== H3-IX, Histone H3.3, Gallus gallus [P84247] ==

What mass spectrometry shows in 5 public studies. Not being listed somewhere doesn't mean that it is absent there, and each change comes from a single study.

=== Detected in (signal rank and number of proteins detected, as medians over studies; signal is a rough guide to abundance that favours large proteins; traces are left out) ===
  bursa of Fabricius (Gallus gallus with Reticuloendotheliosis virus)	#420 of 5600 (1 study)
  breast muscle	#220 of 400 (1 study)
  midbrain	#980 of 5800 (1 study)
  DF-1 cells	#1100 of 2800 (1 study)
  DF-1 cells (Gallus gallus with Infectious bursal disease virus)	#1200 of 2900 (1 study)

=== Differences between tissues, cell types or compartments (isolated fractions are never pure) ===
  Gallus gallus embryo cells | migrasomes (collagen) vs cell body | 2-fold higher (n=3)
  Gallus gallus embryo cells | migrasomes (trypsin) vs cell body | 2.4-fold higher (n=2)